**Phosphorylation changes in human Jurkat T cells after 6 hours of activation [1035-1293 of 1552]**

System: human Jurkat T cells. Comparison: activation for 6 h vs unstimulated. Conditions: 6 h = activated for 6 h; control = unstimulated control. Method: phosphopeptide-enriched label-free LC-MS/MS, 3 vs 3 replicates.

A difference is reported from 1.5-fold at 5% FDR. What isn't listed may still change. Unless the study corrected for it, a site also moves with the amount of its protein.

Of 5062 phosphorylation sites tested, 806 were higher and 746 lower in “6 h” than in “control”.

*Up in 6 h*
* NFKB1 S907 [P19838] — 2-fold, 3/3 agree
* SEMA4D S788 [Q92854] — 2-fold, 2/2 agree
* FAM169A S635 [Q9Y6X4] — 2-fold, 3/3 agree
* H1-5 T155 [P16401] — 2-fold, 3/3 agree
* INCENP S197 [Q9NQS7] — 2-fold, 3/3 agree
* AHDC1 S1399 [Q5TGY3] — 2-fold, 3/3 agree
* MAP1A S1600 [P78559] — 2-fold, 3/3 agree
* HMG20A S105 [Q9NP66] — 2-fold, 3/3 agree
* KIF18B S404 [Q86Y91] — 2-fold, 3/3 agree
* WDR43 S77 [Q15061] — 2-fold, 3/3 agree
* THRAP3 T397 [Q9Y2W1] — 2-fold, 3/3 agree
* MDC1 S299 [Q14676] — 2-fold, 3/3 agree
* ARHGEF7 S257 [Q14155] — 2-fold, 3/3 agree
* UBN1 S173 and/or S175 [Q9NPG3] — 2-fold, 3/3 agree
* PRRC2B S556 [Q5JSZ5] — 1.9-fold, 3/3 agree
* CCDC137 S19 [Q6PK04] — 1.9-fold, 3/3 agree
* NUP210 T1844 [Q8TEM1] — 1.9-fold, 3/3 agree
* SRRM2 S440 [Q9UQ35] — 1.9-fold, 3/3 agree
* AHCTF1 S1160 [Q8WYP5] — 1.9-fold, 3/3 agree
* MIER2 S11 [Q8N344] — 1.9-fold, 3/3 agree
* AATF S320 and/or S321 [Q9NY61] — 1.9-fold, 3/3 agree
* RCSD1 S83 [Q6JBY9] — 1.9-fold, 3/3 agree
* EIF4B S409 [P23588] — 1.9-fold, 3/3 agree
* SUB1 S17 [P53999] — 1.9-fold, 3/3 agree
* MKI67 S357 [P46013] — 1.9-fold, 3/3 agree
* HMGA1 T53 [P17096] — 1.9-fold, 3/3 agree
* INCENP S214 [Q9NQS7] — 1.9-fold, 2/2 agree
* PCDHGC3 S732 and/or S733 [Q9UN70] — 1.9-fold, 3/3 agree
* PHIP S1783 [Q8WWQ0] — 1.9-fold, 3/3 agree
* PPIG S716 and/or S717 [Q13427] — 1.9-fold, 3/3 agree
* UTP14A S407 [Q9BVJ6] — 1.9-fold, 2/2 agree
* LARP1 S631 [Q6PKG0] — 1.9-fold, 3/3 agree
* WNK1 S2029 [Q9H4A3] — 1.9-fold, 2/2 agree
* SRSF9 S211 [Q13242] — 1.9-fold, 3/3 agree
* CNR2 S335 and/or S336 [P34972] — 1.9-fold, 3/3 agree
* CNR2 T338 [P34972] — 1.9-fold, 3/3 agree
* LAMTOR1 S27 [Q6IAA8] — 1.9-fold, 3/3 agree
* TOE1 S428 [Q96GM8] — 1.9-fold, 2/2 agree
* DDX51 S83 [Q8N8A6] — 1.9-fold, 3/3 agree
* GIT1 S596 [Q9Y2X7] — 1.9-fold, 2/2 agree
* SRRM2 T1434 [Q9UQ35] — 1.9-fold, 3/3 agree
* JADE1 S603 [Q6IE81] — 1.9-fold, 3/3 agree
* RCHY1 S257 [Q96PM5] — 1.9-fold, 3/3 agree
* ABLIM1 S435 [O14639] — 1.9-fold, 3/3 agree
* ACIN1 S710 [Q9UKV3] — 1.9-fold, 3/3 agree
* PRP4K S578 and/or S580 [Q13523] — 1.9-fold, 3/3 agree
* NOC2L S56 [Q9Y3T9] — 1.9-fold, 3/3 agree
* BCL11B S497 [Q9C0K0] — 1.9-fold, 3/3 agree
* FGD3 S547 [Q5JSP0] — 1.9-fold, 3/3 agree
* LEMD3 S140 and/or S141 [Q9Y2U8] — 1.9-fold, 3/3 agree
* TSPYL2 S16 [Q9H2G4] — 1.9-fold, 2/2 agree
* DOCK2 S1685 [Q92608] — 1.9-fold, 3/3 agree
* STMN1 S16 [P16949] — 1.9-fold, 3/3 agree
* EHBP1 S759 [Q8NDI1] — 1.9-fold, 3/3 agree
* USP42 S75 [Q9H9J4] — 1.9-fold, 2/2 agree
* SRSF6 S314 [Q13247] — 1.9-fold, 2/2 agree
* BCLAF1 S690 [Q9NYF8] — 1.9-fold, 3/3 agree
* EDC4 S844 [Q6P2E9] — 1.9-fold, 3/3 agree
* ZBTB21 S714 [Q9ULJ3] — 1.9-fold, 3/3 agree
* LARP1 S627 [Q6PKG0] — 1.8-fold, 3/3 agree
* BYSL S98 [Q13895] — 1.8-fold, 3/3 agree
* ESYT2 T753 [A0FGR8] — 1.8-fold, 3/3 agree
* CHAMP1 S297 [Q96JM3] — 1.8-fold, 3/3 agree
* SEC22B S137 [O75396] — 1.8-fold, 3/3 agree
* BCL11A T208 [Q9H165] — 1.8-fold, 3/3 agree
* DPF2 S118 [Q92785] — 1.8-fold, 3/3 agree
* PALM2AKAP2 S383 [Q9Y2D5] — 1.8-fold, 2/2 agree
* CWC22 S39 [Q9HCG8] — 1.8-fold, 2/2 agree
* PARP1 S782 [P09874] — 1.8-fold, 3/3 agree
* ARFIP1 S132 [P53367] — 1.8-fold, 3/3 agree
* BCLAF1 S648 [Q9NYF8] — 1.8-fold, 3/3 agree
* LAT S101 [O43561] — 1.8-fold, 3/3 agree
* ITGB1 T777 [P05556] — 1.8-fold, 3/3 agree
* PPP1R18 S145 [Q6NYC8] — 1.8-fold, 2/2 agree
* NOL8 S660 [Q76FK4] — 1.8-fold, 3/3 agree
* FN1 S2475 [P02751] — 1.8-fold, 3/3 agree
* DIDO1 S1456 [Q9BTC0] — 1.8-fold, 3/3 agree
* PTPRC S975 [P08575] — 1.8-fold, 3/3 agree
* AATF S316 [Q9NY61] — 1.8-fold, 3/3 agree
* HNRNPA1 S365 [P09651] — 1.8-fold, 3/3 agree
* BACH2 S315 [Q9BYV9] — 1.8-fold, 3/3 agree
* SRSF9 S216 [Q13242] — 1.8-fold, 3/3 agree
* CHAMP1 S436 [Q96JM3] — 1.8-fold, 3/3 agree
* SRRM2 S1975 [Q9UQ35] — 1.8-fold, 3/3 agree
* INCENP S306 [Q9NQS7] — 1.8-fold, 3/3 agree
* VIM S56 [P08670] — 1.8-fold, 3/3 agree
* SART3 S10 [Q15020] — 1.8-fold, 3/3 agree
* THRAP3 S672 [Q9Y2W1] — 1.8-fold, 3/3 agree
* SRRM2 S1970 [Q9UQ35] — 1.8-fold, 3/3 agree
* MPHOSPH10 S163 [O00566] — 1.8-fold, 3/3 agree
* SRRM2 T1531 [Q9UQ35] — 1.8-fold, 3/3 agree
* ING5 T152 [Q8WYH8] — 1.8-fold, 3/3 agree
* LUC7L S363 [Q9NQ29] — 1.8-fold, 3/3 agree
* CIC S2311 [Q96RK0] — 1.8-fold, 2/2 agree
* UBE2J1 S266 [Q9Y385] — 1.8-fold, 2/2 agree
* SEMA4D S833 [Q92854] — 1.8-fold, 3/3 agree
* MAP3K20 S648 [Q9NYL2] — 1.8-fold, 3/3 agree
* KMT2A T1845 [Q03164] — 1.8-fold, 3/3 agree
* MDM2 S166 [Q00987] — 1.8-fold, 3/3 agree
* NUP214 S433 [P35658] — 1.8-fold, 3/3 agree
* SCRIB S1448 [Q14160] — 1.8-fold, 3/3 agree
* NUP155 S992 [O75694] — 1.8-fold, 3/3 agree
* DTX3L S221 [Q8TDB6] — 1.8-fold, 3/3 agree
* PDS5B S1257 [Q9NTI5] — 1.8-fold, 3/3 agree
* ZC3H11A S290 [O75152] — 1.8-fold, 3/3 agree
* HIRA S610 and/or S611 and/or S612 [P54198] — 1.8-fold, 3/3 agree
* MYO1G S1010 [B0I1T2] — 1.8-fold, 3/3 agree
* H1-5 T11 [P16401] — 1.8-fold, 3/3 agree
* SCAMP3 S76 [O14828] — 1.7-fold, 3/3 agree
* SENP1 S157 [Q9P0U3] — 1.7-fold, 3/3 agree
* CDK12 S382 [Q9NYV4] — 1.7-fold, 3/3 agree
* KMT2A S2098 [Q03164] — 1.7-fold, 3/3 agree
* PHF14 S835 [O94880] — 1.7-fold, 3/3 agree
* HADHA S756 [P40939] — 1.7-fold, 2/2 agree
* SETD2 S323 [Q9BYW2] — 1.7-fold, 2/2 agree
* NUCKS1 S54 [Q9H1E3] — 1.7-fold, 3/3 agree
* ALG3 S13 [Q92685] — 1.7-fold, 3/3 agree
* MDC1 S453 [Q14676] — 1.7-fold, 3/3 agree
* KMT2B S1092 and/or S1095 [Q9UMN6] — 1.7-fold, 3/3 agree
* PDS5B T1381 [Q9NTI5] — 1.7-fold, 3/3 agree
* ZC3HC1 S407 [Q86WB0] — 1.7-fold, 3/3 agree
* BCLAF1 T257 [Q9NYF8] — 1.7-fold, 3/3 agree
* SUV39H2 S388 [Q9H5I1] — 1.7-fold, 2/2 agree
* PSD4 S134 [Q8NDX1] — 1.7-fold, 2/2 agree
* SKA2 S101 [Q8WVK7] — 1.7-fold, 3/3 agree
* RBM15 S670 [Q96T37] — 1.7-fold, 3/3 agree
* CHERP S813 [Q8IWX8] — 1.7-fold, 3/3 agree
* CBFA2T2 S412 [O43439] — 1.7-fold, 3/3 agree
* MGMT S201 [P16455] — 1.7-fold, 3/3 agree
* VAPB S158 [O95292] — 1.7-fold, 3/3 agree

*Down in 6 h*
* VIM T426 [P08670] — 1.8-fold, 2/2 agree
* PAPOLA S660 [P51003] — 1.8-fold, 3/3 agree
* SRSF2 S26 [Q01130] — 1.8-fold, 2/2 agree
* TJP2 S1159 [Q9UDY2] — 1.8-fold, 3/3 agree
* PCM1 S110 [Q15154] — 1.8-fold, 3/3 agree
* PPIG S397 [Q13427] — 1.8-fold, 3/3 agree
* HCFC1 S1205 [P51610] — 1.8-fold, 2/2 agree
* SRRM2 T1208 [Q9UQ35] — 1.8-fold, 3/3 agree
* PABIR1 S189 [Q96E09] — 1.8-fold, 3/3 agree
* RPL15 T197 [P61313] — 1.8-fold, 3/3 agree
* RAPGEF1 S360 [Q13905] — 1.8-fold, 2/2 agree
* BORCS7 S45 [Q96B45] — 1.8-fold, 3/3 agree
* TFIP11 S59 [Q9UBB9] — 1.8-fold, 3/3 agree
* LZTS1 S233 [Q9Y250] — 1.8-fold, 3/3 agree
* OSBPL7 S226 [Q9BZF2] — 1.8-fold, 3/3 agree
* Q6ZSR9 S294 (Uncharacterized protein FLJ45252) — 1.8-fold, 3/3 agree
* RBM7 S136 [Q9Y580] — 1.8-fold, 3/3 agree
* MARK2 S456 [Q7KZI7] — 1.8-fold, 3/3 agree
* ZNF609 S758 [O15014] — 1.8-fold, 3/3 agree
* BCLAF1 S222 [Q9NYF8] — 1.8-fold, 3/3 agree
* LUC7L2 S383 [Q9Y383] — 1.8-fold, 2/2 agree
* BOD1L1 S3019 [Q8NFC6] — 1.8-fold, 3/3 agree
* MAP1A S1762 [P78559] — 1.8-fold, 3/3 agree
* NFATC2 S859 [Q13469] — 1.8-fold, 2/2 agree
* SNIP1 S35 [Q8TAD8] — 1.8-fold, 3/3 agree
* UBA1 S835 [P22314] — 1.7-fold, 3/3 agree
* ANAPC4 S779 [Q9UJX5] — 1.7-fold, 2/2 agree
* MBIP S91 [Q9NS73] — 1.7-fold, 3/3 agree
* SRRM2 S1101 [Q9UQ35] — 1.7-fold, 3/3 agree
* BIN2 T478 [Q9UBW5] — 1.7-fold, 3/3 agree
* BCLAF1 S285 [Q9NYF8] — 1.7-fold, 3/3 agree
* NCOA5 S381 [Q9HCD5] — 1.7-fold, 3/3 agree
* EPB41L2 T89 [O43491] — 1.7-fold, 2/2 agree
* EFHD2 S74 [Q96C19] — 1.7-fold, 3/3 agree
* KMT2B S844 [Q9UMN6] — 1.7-fold, 2/2 agree
* LEO1 S205 [Q8WVC0] — 1.7-fold, 3/3 agree
* DOCK2 S1706 [Q92608] — 1.7-fold, 3/3 agree
* PCF11 S1493 [O94913] — 1.7-fold, 3/3 agree
* ATRX S598 [P46100] — 1.7-fold, 3/3 agree
* PABIR2 S115 [Q7Z309] — 1.7-fold, 2/2 agree
* DBN1 S142 [Q16643] — 1.7-fold, 3/3 agree
* ARID1A S1184 [O14497] — 1.7-fold, 3/3 agree
* ACLY S455 [P53396] — 1.7-fold, 3/3 agree
* LRCH3 S419 [Q96II8] — 1.7-fold, 3/3 agree
* TFIP11 S98 [Q9UBB9] — 1.7-fold, 3/3 agree
* CUX1 T1071 [P39880] — 1.7-fold, 3/3 agree
* MAST4 S1370 [O15021] — 1.7-fold, 3/3 agree
* NUP153 S343 [P49790] — 1.7-fold, 3/3 agree
* ITSN1 S904 [Q15811] — 1.7-fold, 3/3 agree
* ZC3H18 S78 [Q86VM9] — 1.7-fold, 3/3 agree
* PLCG1 S1233 [P19174] — 1.7-fold, 3/3 agree
* NADK S48 [O95544] — 1.7-fold, 3/3 agree
* EPB41 S709 [P11171] — 1.7-fold, 3/3 agree
* CASP8AP2 S1537 [Q9UKL3] — 1.7-fold, 3/3 agree
* PGK1 S203 [P00558] — 1.7-fold, 3/3 agree
* AKAP11 T1485 [Q9UKA4] — 1.7-fold, 3/3 agree
* BUD13 S127 [Q9BRD0] — 1.7-fold, 3/3 agree
* PTTG2 S165 [Q9NZH5] — 1.7-fold, 3/3 agree
* THRAP3 S315 [Q9Y2W1] — 1.7-fold, 3/3 agree
* DPYSL2 S522 [Q16555] — 1.7-fold, 3/3 agree
* ANKRD27 S962 [Q96NW4] — 1.7-fold, 3/3 agree
* MAPT S717 [P10636] — 1.7-fold, 3/3 agree
* PDLIM2 S123 [Q96JY6] — 1.7-fold, 3/3 agree
* CEP170 S1160 [Q5SW79] — 1.7-fold, 3/3 agree
* ATAD2B S1347 [Q9ULI0] — 1.7-fold, 2/2 agree
* PHKB S27 [Q93100] — 1.7-fold, 2/2 agree
* GTF2F1 T331 [P35269] — 1.7-fold, 3/3 agree
* TBC1D10A S407 [Q9BXI6] — 1.7-fold, 3/3 agree
* MTA1 T564 [Q13330] — 1.7-fold, 3/3 agree
* AFDN S1083 [P55196] — 1.7-fold, 3/3 agree
* FAM110C S241 [Q1W6H9] — 1.7-fold, 3/3 agree
* CLASP2 S525 [O75122] — 1.7-fold, 3/3 agree
* TBC1D4 S588 [O60343] — 1.7-fold, 3/3 agree
* ACIN1 S825 [Q9UKV3] — 1.7-fold, 3/3 agree
* TOP2A S1374 [P11388] — 1.7-fold, 3/3 agree
* THRAP3 S928 [Q9Y2W1] — 1.7-fold, 3/3 agree
* PFKFB2 S493 [O60825] — 1.7-fold, 3/3 agree
* MYO18A S2020 [Q92614] — 1.7-fold, 3/3 agree
* PAK2 S58 [Q13177] — 1.7-fold, 3/3 agree
* EXOC1 S473 [Q9NV70] — 1.7-fold, 3/3 agree
* RBM14 S623 [Q96PK6] — 1.7-fold, 3/3 agree
* OGFR S349 [Q9NZT2] — 1.7-fold, 3/3 agree
* DMD S291 [P11532] — 1.7-fold, 2/2 agree
* PABIR2 S119 [Q7Z309] — 1.7-fold, 3/3 agree
* TCP1 S544 [P17987] — 1.7-fold, 3/3 agree
* ARHGEF18 S1291 [Q6ZSZ5] — 1.7-fold, 3/3 agree
* CCDC82 S131 [Q8N4S0] — 1.7-fold, 3/3 agree
* TMEM184B S388 [Q9Y519] — 1.7-fold, 3/3 agree
* UPF3B S310 [Q9BZI7] — 1.7-fold, 3/3 agree
* LIG1 S141 [P18858] — 1.7-fold, 3/3 agree
* UCKL1 S539 [Q9NWZ5] — 1.7-fold, 3/3 agree
* TIAM1 S231 [Q13009] — 1.7-fold, 3/3 agree
* MAPT S713 [P10636] — 1.7-fold, 3/3 agree
* DNAH6 Y234 [Q9C0G6] — 1.7-fold, 3/3 agree
* MAP1A S2629 [P78559] — 1.7-fold, 3/3 agree
* ANKMY1 T107 and/or S111 and/or S114 [Q9P2S6] — 1.6-fold, 3/3 agree
* SCAF8 S617 [Q9UPN6] — 1.6-fold, 3/3 agree
* DPH7 S353 [Q9BTV6] — 1.6-fold, 3/3 agree
* SRRM2 S543 [Q9UQ35] — 1.6-fold, 2/2 agree
* PCYT1A S343 [P49585] — 1.6-fold, 3/3 agree
* DEK S51 [P35659] — 1.6-fold, 3/3 agree
* DSTN S3 [P60981] — 1.6-fold, 3/3 agree
* SRRM1 S207 [Q8IYB3] — 1.6-fold, 3/3 agree
* ESYT2 S739 [A0FGR8] — 1.6-fold, 3/3 agree
* TJP3 S591 [O95049] — 1.6-fold, 3/3 agree
* EFHD2 S11 [Q96C19] — 1.6-fold, 3/3 agree
* PARN S623 [O95453] — 1.6-fold, 3/3 agree
* CASKIN2 S697 [Q8WXE0] — 1.6-fold, 3/3 agree
* LUZP1 S394 [Q86V48] — 1.6-fold, 3/3 agree
* PXYLP1 Y375 and/or T381 and/or S383 [Q8TE99] — 1.6-fold, 2/2 agree
* SLTM S289 [Q9NWH9] — 1.6-fold, 3/3 agree
* CHD4 S1602 [Q14839] — 1.6-fold, 2/2 agree
* HTATSF1 S579 [O43719] — 1.6-fold, 3/3 agree
* CDCA3 S68 [Q99618] — 1.6-fold, 3/3 agree
* EPB41 S542 [P11171] — 1.6-fold, 3/3 agree
* TNKS1BP1 S1666 [Q9C0C2] — 1.6-fold, 3/3 agree
* URI1 S442 [O94763] — 1.6-fold, 3/3 agree
* EIF4G3 S495 [O43432] — 1.6-fold, 3/3 agree
* ZC3H11A T321 [O75152] — 1.6-fold, 3/3 agree
* TOPORS S9 [Q9NS56] — 1.6-fold, 3/3 agree
* NELFE S353 [P18615] — 1.6-fold, 3/3 agree
* ATRX S1996 [P46100] — 1.6-fold, 2/2 agree
* ARID1A S1751 [O14497] — 1.6-fold, 3/3 agree
* SFSWAP S604 [Q12872] — 1.6-fold, 3/3 agree
* ZRSR2 S349 [Q15696] — 1.6-fold, 3/3 agree
* LIG1 S47 [P18858] — 1.6-fold, 3/3 agree
* USP5 S783 [P45974] — 1.6-fold, 2/2 agree
* BCLAF1 S198 [Q9NYF8] — 1.6-fold, 3/3 agree
* CEP131 S78 [Q9UPN4] — 1.6-fold, 3/3 agree